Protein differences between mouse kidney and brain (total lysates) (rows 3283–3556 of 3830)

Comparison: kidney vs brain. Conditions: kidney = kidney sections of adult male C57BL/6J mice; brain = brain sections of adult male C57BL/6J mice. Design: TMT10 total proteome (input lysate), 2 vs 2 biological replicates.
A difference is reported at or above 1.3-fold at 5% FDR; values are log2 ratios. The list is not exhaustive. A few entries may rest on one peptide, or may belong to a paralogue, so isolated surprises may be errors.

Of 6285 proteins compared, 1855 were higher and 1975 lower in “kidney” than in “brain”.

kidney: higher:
- Epb42 Protein 4.2 [+0.6, 2/2 agree]
- Smc3 Structural maintenance of chromosomes protein [+0.6, 2/2 agree]
- Acin1 Apoptotic chromatin condensation inducer in the nucleus [+0.6, 2/2 agree]
- Sun2 SUN domain-containing protein 2 [+0.6, 2/2 agree]
- Ctdsp1 Carboxy-terminal domain RNA polymerase II polypeptide A small phosphatase 1 [+0.6, 2/2 agree]
- Ptprf Receptor-type tyrosine-protein phosphatase F [+0.6, 2/2 agree]
- Guf1 Translation factor Guf1, mitochondrial [+0.6, 2/2 agree]
- Ppat Amidophosphoribosyltransferase [+0.6, 2/2 agree]
- Cluh Clustered mitochondria protein homolog [+0.6, 2/2 agree]
- Gusb Beta-glucuronidase [+0.6, 2/2 agree]
- Adck1 AarF domain-containing protein kinase 1 [+0.6, 2/2 agree]
- Pgm3 Phosphoacetylglucosamine mutase [+0.6, 2/2 agree]
- Rsf1 Protein Rsf1 [+0.6, 2/2 agree]
- Pex16 Peroxisomal membrane protein PEX16 [+0.6, 2/2 agree]
- Pnpla6 Neuropathy target esterase [+0.6, 2/2 agree]
- Rpl34 Large ribosomal subunit protein eL34 [+0.6, 2/2 agree]
- D3YVN7 Elongation factor Tu [+0.6, 2/2 agree]
- Ighg2b Protein Ighg2b [+0.6, 2/2 agree]
- Prodh2 Hydroxyproline dehydrogenase [+0.6, 2/2 agree]
- Dnajb12 DnaJ homolog subfamily B member 12 [+0.6, 2/2 agree]
- Dkc1 H/ACA ribonucleoprotein complex subunit DKC1 [+0.6, 2/2 agree]
- Rnh1 Ribonuclease inhibitor [+0.6, 2/2 agree]
- Pkp2 Plakophilin-2 [+0.6, 2/2 agree]
- Hdlbp High density lipoprotein (HDL) binding protein, isoform CRA_d [+0.6, 2/2 agree]
- Smarce1 SWI/SNF-related matrix-associated actin-dependent regulator of chromatin subfamily E member 1 [+0.6, 2/2 agree]
- Numa1 Nuclear mitotic apparatus protein 1 [+0.6, 2/2 agree]
- Mov10 Putative helicase MOV-10 [+0.6, 2/2 agree]
- Polr2a DNA-directed RNA polymerase subunit [+0.6, 2/2 agree]
- Rbbp9 Putative hydrolase RBBP9 [+0.6, 2/2 agree]
- Immt MICOS complex subunit MIC60 [+0.6, 2/2 agree]
- Pnpt1 Polyribonucleotide nucleotidyltransferase 1, mitochondrial [+0.6, 2/2 agree]
- Ndufaf1 Complex I intermediate-associated protein 30, mitochondrial [+0.6, 2/2 agree]
- Plin2 Perilipin-2 [+0.6, 2/2 agree]
- Commd3 COMM domain-containing protein 3 [+0.6, 2/2 agree]
- Stbd1 Starch-binding domain-containing protein 1 [+0.6, 2/2 agree]
- Stx4 Syntaxin-4 [+0.6, 2/2 agree]
- Myg1 UPF0160 protein MYG1, mitochondrial [+0.6, 2/2 agree]
- Gigyf2 PERQ amino acid-rich with GYF domain-containing protein 2 [+0.6, 2/2 agree]
- Brms1l Breast cancer metastasis-suppressor 1-like protein [+0.6, 2/2 agree]
- Dock1 Dedicator of cytokinesis protein 1 [+0.6, 2/2 agree]
- Gnl3 Guanine nucleotide-binding protein-like 3 [+0.6, 2/2 agree]
- Emc3 ER membrane protein complex subunit 3 [+0.6, 2/2 agree]
- Iqgap2 Ras GTPase-activating-like protein IQGAP2 [+0.6, 2/2 agree]
- Krt18 Keratin, type I cytoskeletal 18 [+0.6, 2/2 agree]
- Ide Insulin-degrading enzyme [+0.6, 2/2 agree]
- Zbtb8os Protein archease [+0.6, 2/2 agree]
- Anp32b Acidic leucine-rich nuclear phosphoprotein 32 family member B [+0.6, 2/2 agree]
- Dnm2 Dynamin-2 [+0.6, 2/2 agree]
- Mpp5 MAGUK p55 subfamily member 5 [+0.6, 2/2 agree]
- Rplp0 Large ribosomal subunit protein uL10 [+0.6, 2/2 agree]
- Dek Protein DEK [+0.6, 2/2 agree]
- Ndufs6 NADH dehydrogenase [ubiquinone] iron-sulfur protein 6, mitochondrial [+0.6, 2/2 agree]
- Sec16a Protein transport protein Sec16A [+0.6, 2/2 agree]
- Cpm Carboxypeptidase M [+0.6, 2/2 agree]
- Rab27a RAB27A, member RAS oncogene family, isoform CRA_a [+0.6, 2/2 agree]
- Ppif Peptidyl-prolyl cis-trans isomerase F, mitochondrial [+0.6, 2/2 agree]
- Hagh Hydroxyacyl glutathione hydrolase [+0.6, 2/2 agree]
- Lifr Leukemia inhibitory factor receptor [+0.6, 2/2 agree]
- Dsg2 Desmoglein-2 [+0.6, 2/2 agree]
- Son Protein SON [+0.6, 2/2 agree]
- Aldh1a7 Aldehyde dehydrogenase family 1, subfamily A7 [+0.6, 2/2 agree]
- Cox5a Cytochrome c oxidase subunit 5A, mitochondrial [+0.6, 2/2 agree]
- Tango2 Transport and Golgi organization 2 homolog [+0.6, 2/2 agree]
- Enpp1 Ectonucleotide pyrophosphatase/phosphodiesterase 1, isoform CRA_a [+0.6, 2/2 agree]
- Slc25a19 Mitochondrial thiamine pyrophosphate carrier [+0.6, 2/2 agree]
- Nomo1 BOS complex subunit NOMO1 [+0.6, 2/2 agree]
- Ctsf Cathepsin F [+0.6, 2/2 agree]
- Nup98 Nuclear pore complex protein Nup98-Nup96 [+0.6, 2/2 agree]
- Rps17 Small ribosomal subunit protein eS17 [+0.6, 2/2 agree]
- Ecsit Evolutionarily conserved-signaling intermediate in Toll pathway, mitochondrial [+0.6, 2/2 agree]
- Atp5c1 ATP synthase subunit gamma [+0.6, 2/2 agree]
- Iws1 Protein IWS1 homolog [+0.6, 2/2 agree]
- Adi1 Acireductone dioxygenase [+0.6, 2/2 agree]
- Lmf1 Lipase maturation factor 1 [+0.6, 2/2 agree]
- Gpx4 Phospholipid hydroperoxide glutathione peroxidase, mitochondrial [+0.6, 2/2 agree]
- Rpl22 Large ribosomal subunit protein eL22 [+0.6, 2/2 agree]
- Pklr Pyruvate kinase [+0.6, 2/2 agree]
- Oat Ornithine aminotransferase, mitochondrial [+0.6, 2/2 agree]
- Chd4 Chromodomain-helicase-DNA-binding protein 4 [+0.6, 2/2 agree]
- Hsp90b1 Endoplasmin [+0.6, 2/2 agree]
- Oxsr1 Serine/threonine-protein kinase OSR1 [+0.6, 2/2 agree]
- Sf3b2 Splicing factor 3B subunit 2 [+0.6, 2/2 agree]
- Xrcc6 X-ray repair cross-complementing protein 6 [+0.6, 2/2 agree]
- Samm50 Sorting and assembly machinery component 50 homolog [+0.5, 2/2 agree]
- Nup153 Nuclear pore complex protein Nup153 [+0.5, 2/2 agree]
- Uqcrc1 Cytochrome b-c1 complex subunit 1, mitochondrial [+0.5, 2/2 agree]
- Parp12 Protein mono-ADP-ribosyltransferase PARP12 [+0.5, 2/2 agree]
- Mrpl44 Large ribosomal subunit protein mL44 [+0.5, 2/2 agree]
- Rbbp6 E3 ubiquitin-protein ligase RBBP6 [+0.5, 2/2 agree]
- Rpl10 60S ribosomal protein L10 [+0.5, 2/2 agree]
- Vwf von Willebrand factor [+0.5, 2/2 agree]
- Tap2 Antigen peptide transporter 2 [+0.5, 2/2 agree]
- Rps15a 40S ribosomal protein S15a [+0.5, 2/2 agree]
- Gpatch8 G patch domain-containing protein 8 [+0.5, 2/2 agree]
- Krt8 Keratin, type II cytoskeletal 8 [+0.5, 2/2 agree]
- Rpl7 Large ribosomal subunit protein uL30 [+0.5, 2/2 agree]
- Abcc6 ATP-binding cassette sub-family C member 6 [+0.5, 2/2 agree]
- Agpat3 1-acyl-sn-glycerol-3-phosphate acyltransferase gamma [+0.5, 2/2 agree]
- Hsd11b1 11-beta-hydroxysteroid dehydrogenase 1 [+0.5, 2/2 agree]
- Fbl rRNA 2'-O-methyltransferase fibrillarin [+0.5, 2/2 agree]
- Ssr4 Signal sequence receptor, delta, isoform CRA_b [+0.5, 2/2 agree]
- Ubtf Nucleolar transcription factor 1 [+0.5, 2/2 agree]
- Mat2a S-adenosylmethionine synthase isoform type-2 [+0.5, 2/2 agree]
- Clpb Caseinolytic peptidase B protein homolog [+0.5, 2/2 agree]
- Ndst1 Bifunctional heparan sulfate N-deacetylase/N-sulfotransferase 1 [+0.5, 2/2 agree]
- Apoa2 Apolipoprotein A-II [+0.5, 2/2 agree]
- Ints3 Integrator complex subunit 3 [+0.5, 2/2 agree]
- Txnrd2 Thioredoxin reductase 2, mitochondrial [+0.5, 2/2 agree]
- Abcf1 ATP-binding cassette sub-family F member 1 [+0.5, 2/2 agree]
- Gatb Glutamyl-tRNA(Gln) amidotransferase subunit B, mitochondrial [+0.5, 2/2 agree]
- Gstp1 Glutathione S-transferase P 1 [+0.5, 2/2 agree]
- Tpp1 Tripeptidyl-peptidase 1 [+0.5, 2/2 agree]
- Ddx23 MCG18410, isoform CRA_a [+0.5, 2/2 agree]
- Rpl7a Large ribosomal subunit protein eL8 [+0.5, 2/2 agree]
- Hdac6 Protein deacetylase HDAC6 [+0.5, 2/2 agree]
- Nt5c2 Cytosolic purine 5'-nucleotidase [+0.5, 2/2 agree]
- Capn1 Calpain-1 catalytic subunit [+0.5, 2/2 agree]
- Aprt Adenine phosphoribosyltransferase [+0.5, 2/2 agree]
- Ldha L-lactate dehydrogenase [+0.5, 2/2 agree]
- mt-Nd2 NADH-ubiquinone oxidoreductase chain 2 [+0.5, 2/2 agree]
- Timmdc1 Complex I assembly factor TIMMDC1, mitochondrial [+0.5, 2/2 agree]
- Stk16 Serine/threonine-protein kinase 16 [+0.5, 2/2 agree]
- Thrap3 Thyroid hormone receptor-associated protein 3 [+0.5, 2/2 agree]
- Taldo1 Transaldolase [+0.5, 2/2 agree]
- Smc1a Structural maintenance of chromosomes protein 1A [+0.5, 2/2 agree]
- Ctr9 RNA polymerase-associated protein CTR9 homolog [+0.5, 2/2 agree]
- Eci1 Enoyl-CoA delta isomerase 1, mitochondrial [+0.5, 2/2 agree]
- Cnpy2 Protein canopy homolog 2 [+0.5, 2/2 agree]
- Metap1 Methionine aminopeptidase 1 [+0.5, 2/2 agree]
- Ifih1 Interferon-induced helicase C domain-containing protein 1 [+0.5, 2/2 agree]
- Spryd4 SPRY domain-containing protein 4 [+0.5, 2/2 agree]
- Eml3 Echinoderm microtubule-associated protein-like 3 [+0.5, 2/2 agree]
- Ces2e Pyrethroid hydrolase Ces2e [+0.5, 2/2 agree]
- Ebna1bp2 Probable rRNA-processing protein EBP2 [+0.5, 2/2 agree]
- Tsfm Elongation factor Ts, mitochondrial [+0.5, 2/2 agree]
- Nucks1 Nuclear ubiquitous casein and cyclin-dependent kinase substrate 1 [+0.5, 2/2 agree]
- Letm1 Mitochondrial proton/calcium exchanger protein [+0.5, 2/2 agree]

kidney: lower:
- Vps26b Vacuolar protein sorting-associated protein 26B [-0.8, 2/2 agree]
- Atg4b Cysteine protease ATG4B [-0.8, 2/2 agree]
- Lpgat1 Acyl-CoA:lysophosphatidylglycerol acyltransferase 1 [-0.8, 2/2 agree]
- Slc9a6 Sodium/hydrogen exchanger 6 [-0.8, 2/2 agree]
- Fn3krp Ketosamine-3-kinase [-0.8, 2/2 agree]
- Uba3 NEDD8-activating enzyme E1 catalytic subunit [-0.8, 2/2 agree]
- Rasa1 Protein Rasa1 [-0.8, 2/2 agree]
- Ano8 Anoctamin-8 [-0.8, 2/2 agree]
- Dr1 Protein Dr1 [-0.8, 2/2 agree]
- Cask Peripheral plasma membrane protein CASK [-0.8, 2/2 agree]
- Fus RNA-binding protein FUS [-0.8, 2/2 agree]
- Limch1 LIM and calponin homology domains-containing protein 1 [-0.8, 2/2 agree]
- Map3k4 Mitogen-activated protein kinase kinase kinase 4 [-0.8, 2/2 agree]
- Ptpra Receptor-type tyrosine-protein phosphatase [-0.8, 2/2 agree]
- Tmed8 Protein TMED8 [-0.8, 2/2 agree]
- Bcat1 Branched-chain-amino-acid aminotransferase [-0.8, 2/2 agree]
- Slc16a1 Monocarboxylate transporter 1 [-0.8, 2/2 agree]
- Mtmr1 Myotubularin-related protein 1 [-0.8, 2/2 agree]
- Agfg1 Arf-GAP domain and FG repeat-containing protein 1 [-0.8, 2/2 agree]
- Erc1 ELKS/Rab6-interacting/CAST family member 1 [-0.8, 2/2 agree]
- Aldh1b1 Aldehyde dehydrogenase X, mitochondrial [-0.8, 2/2 agree]
- Atp6v1e1 V-type proton ATPase subunit E 1 [-0.8, 2/2 agree]
- Ndc1 Nucleoporin NDC1 [-0.8, 2/2 agree]
- Mycbp2 E3 ubiquitin-protein ligase MYCBP2 [-0.8, 2/2 agree]
- Trpv2 Transient receptor potential cation channel subfamily V member 2 [-0.8, 2/2 agree]
- Rab2a Ras-related protein Rab-2A [-0.8, 2/2 agree]
- Macf1 Microtubule-actin cross-linking factor 1 [-0.8, 2/2 agree]
- Lama2 Laminin subunit alpha-2 [-0.8, 2/2 agree]
- Ppp1r37 Protein phosphatase 1 regulatory subunit 37 [-0.8, 2/2 agree]
- Vps13a Intermembrane lipid transfer protein VPS13A [-0.8, 2/2 agree]
- Hip1 Huntingtin-interacting protein 1 [-0.8, 2/2 agree]
- Espl1 Separin [-0.8, 2/2 agree]
- Flrt1 Leucine-rich repeat transmembrane protein FLRT1 [-0.8, 2/2 agree]
- Fgfr2 Fibroblast growth factor receptor 2 [-0.8, 2/2 agree]
- Maged1 Melanoma-associated antigen D1 [-0.8, 2/2 agree]
- Elp1 Elongator complex protein 1 [-0.8, 2/2 agree]
- Gpat4 Glycerol-3-phosphate acyltransferase 4 [-0.8, 2/2 agree]
- Carm1 Histone-arginine methyltransferase CARM1 [-0.8, 2/2 agree]
- Acsf2 Medium-chain acyl-CoA ligase ACSF2, mitochondrial [-0.8, 2/2 agree]
- Tesc Calcineurin B homologous protein 3 [-0.8, 2/2 agree]
- Ralgapb Ral GTPase-activating protein subunit beta [-0.8, 2/2 agree]
- Ap1b1 AP-1 complex subunit beta-1 [-0.8, 2/2 agree]
- Enah Protein enabled homolog [-0.8, 2/2 agree]
- Plekha1 Pleckstrin homology domain-containing family A member 1 [-0.8, 2/2 agree]
- Gipc1 PDZ domain-containing protein GIPC1 [-0.8, 2/2 agree]
- Slc35e2a Solute carrier family 35 member E2A [-0.8, 2/2 agree]
- Amdhd1 Probable imidazolonepropionase [-0.8, 2/2 agree]
- Arhgap32 Rho GTPase-activating protein 32 [-0.8, 2/2 agree]
- Frmd8 FERM domain-containing protein 8 [-0.8, 2/2 agree]
- Fhip2a FHF complex subunit HOOK interacting protein 2A [-0.8, 2/2 agree]
- Gsdme Gasdermin-E [-0.8, 2/2 agree]
- Ppm1h Protein phosphatase 1H [-0.8, 2/2 agree]
- Sds L-serine dehydratase/L-threonine deaminase [-0.8, 2/2 agree]
- Kifap3 Kinesin-associated protein 3 [-0.8, 2/2 agree]
- Elp2 Elongator complex protein 2 [-0.8, 2/2 agree]
- Mta1 Metastasis-associated protein MTA1 [-0.8, 2/2 agree]
- Hdac2 Histone deacetylase [-0.8, 2/2 agree]
- Nedd8 Ubiquitin-like protein NEDD8 [-0.8, 2/2 agree]
- Sec14l4 SEC14-like protein 4 [-0.8, 2/2 agree]
- Hsp90aa1 Heat shock protein HSP 90-alpha [-0.8, 2/2 agree]
- Arpc4 Actin-related protein 2/3 complex subunit 4 [-0.8, 2/2 agree]
- Serac1 Protein SERAC1 [-0.8, 2/2 agree]
- Fsip2 Fibrous sheath-interacting protein 2 [-0.8, 2/2 agree]
- Exoc8 Exocyst complex component 8 [-0.8, 2/2 agree]
- Ube2z Ubiquitin-conjugating enzyme E2 Z [-0.8, 2/2 agree]
- Fdft1 Squalene synthase [-0.8, 2/2 agree]
- Yars Tyrosine--tRNA ligase [-0.8, 2/2 agree]
- Rab5a Ras-related protein Rab-5A [-0.8, 2/2 agree]
- Anapc5 Anaphase-promoting complex subunit 5 [-0.7, 2/2 agree]
- Gaa Lysosomal alpha-glucosidase [-0.7, 2/2 agree]
- Ap3s2 AP-3 complex subunit sigma-2 [-0.7, 2/2 agree]
- Dnajb4 DnaJ homolog subfamily B member 4 [-0.7, 2/2 agree]
- Vps51 Vacuolar protein sorting-associated protein 51 homolog [-0.7, 2/2 agree]
- Csnk2a1 Casein kinase II subunit alpha [-0.7, 2/2 agree]
- Htt Huntingtin [-0.7, 2/2 agree]
- Wdfy3 WD repeat and FYVE domain-containing protein 3 [-0.7, 2/2 agree]
- Prmt5 Protein arginine N-methyltransferase 5 [-0.7, 2/2 agree]
- Bin2 Bridging integrator 2 [-0.7, 2/2 agree]
- Fxr2 Fragile X mental retardation syndrome-related protein 2 [-0.7, 2/2 agree]
- Synrg Synergin gamma [-0.7, 2/2 agree]
- Sec14l2 SEC14-like protein 2 [-0.7, 2/2 agree]
- Tmem181a Protein Tmem181a [-0.7, 2/2 agree]
- Armh3 Armadillo-like helical domain-containing protein 3 [-0.7, 2/2 agree]
- Cyp2d22 Cytochrome P450 CYP2D22 [-0.7, 2/2 agree]
- Atp2c1 Calcium-transporting ATPase [-0.7, 2/2 agree]
- Adss1 Adenylosuccinate synthetase isozyme 1 [-0.7, 2/2 agree]
- Gars1 Glycine--tRNA ligase [-0.7, 2/2 agree]
- Strn4 Striatin-4 [-0.7, 2/2 agree]
- Psmd9 26S proteasome non-ATPase regulatory subunit 9 [-0.7, 2/2 agree]
- Impdh1 Inosine-5'-monophosphate dehydrogenase [-0.7, 2/2 agree]
- Ralgds Ral guanine nucleotide dissociation stimulator [-0.7, 2/2 agree]
- Mvk Mevalonate kinase [-0.7, 2/2 agree]
- Aox1 Aldehyde oxidase 1 [-0.7, 2/2 agree]
- Mfn2 Mitofusin-2 [-0.7, 2/2 agree]
- Garem1 GRB2-associated and regulator of MAPK protein [-0.7, 2/2 agree]
- Igsf11 Immunoglobulin superfamily member 11 [-0.7, 2/2 agree]
- Dnmt1 DNA (cytosine-5)-methyltransferase 1 [-0.7, 2/2 agree]
- Itpka Inositol-trisphosphate 3-kinase A [-0.7, 2/2 agree]
- Dlg1 Disks large homolog 1 [-0.7, 2/2 agree]
- Dcun1d3 DCN1-like protein [-0.7, 2/2 agree]
- Tsn RNA-binding protein [-0.7, 2/2 agree]
- G3bp2 Ras GTPase-activating protein-binding protein 2 [-0.7, 2/2 agree]
- Cecr6 Cat eye syndrome chromosome region, candidate 6 homolog (Human) [-0.7, 2/2 agree]
- Ca5a Carbonic anhydrase 5A, mitochondrial [-0.7, 2/2 agree]
- Cbr1 Carbonyl reductase 1 [-0.7, 2/2 agree]
- Fkbp1a Peptidyl-prolyl cis-trans isomerase FKBP1A [-0.7, 2/2 agree]
- Usp7 Ubiquitin carboxyl-terminal hydrolase 7 [-0.7, 2/2 agree]
- Arrb2 Beta-arrestin-2 [-0.7, 2/2 agree]
- Xpo5 Exportin-5 [-0.7, 2/2 agree]
- Wdr45b WD repeat domain phosphoinositide-interacting protein 3 [-0.7, 2/2 agree]
- Mark2 Serine/threonine-protein kinase MARK2 [-0.7, 2/2 agree]
- Exoc2 Exocyst complex component 2 [-0.7, 2/2 agree]
- Ric8a Chaperone Ric-8A [-0.7, 2/2 agree]
- Ppp1cb Serine/threonine-protein phosphatase PP1-beta catalytic subunit [-0.7, 2/2 agree]
- Ccar2 Cell cycle and apoptosis regulator protein 2 [-0.7, 2/2 agree]
- Gabarapl1 Gamma-aminobutyric acid receptor-associated protein-like 1 [-0.7, 2/2 agree]
- Arhgef2 Rho guanine nucleotide exchange factor 2 [-0.7, 2/2 agree]
- Stab2 Scavenger receptor FEEL-2a [-0.7, 2/2 agree]
- Rab5b RAB5B, member RAS oncogene family [-0.7, 2/2 agree]
- Dpp9 Dipeptidyl peptidase 9 [-0.7, 2/2 agree]
- Aktip AKT-interacting protein [-0.7, 2/2 agree]
- Dnajb14 DnaJ homolog subfamily B member 14 [-0.7, 2/2 agree]
- Hnrnpa1 Heterogeneous nuclear ribonucleoprotein A1 [-0.7, 2/2 agree]
- Clcn4 H(+)/Cl(-) exchange transporter 4 [-0.7, 2/2 agree]
- Gemin5 Gem-associated protein 5 [-0.7, 2/2 agree]
- Psmb2 Proteasome subunit beta type-2 [-0.7, 2/2 agree]
- Tfg Protein Tfg [-0.7, 2/2 agree]
- D17H6S53E DNA segment, Chr 17, human D6S53E [-0.7, 2/2 agree]
- Lmnb2 Lamin-B2 [-0.7, 2/2 agree]
- Cyb5r1 NADH-cytochrome b5 reductase 1 [-0.7, 2/2 agree]
- Vti1a Vesicle transport through interaction with t-SNAREs homolog 1A [-0.7, 2/2 agree]
- Smad4 Mothers against decapentaplegic homolog 4 [-0.7, 2/2 agree]
- Rabggta Geranylgeranyl transferase type-2 subunit alpha [-0.7, 2/2 agree]
- Araf Serine/threonine-protein kinase A-Raf [-0.7, 2/2 agree]
- Atg16l1 Autophagy-related protein 16-1 [-0.7, 2/2 agree]
- Arf5 ADP-ribosylation factor 5 [-0.7, 2/2 agree]
- Rps6ka1 Ribosomal protein S6 kinase [-0.7, 2/2 agree]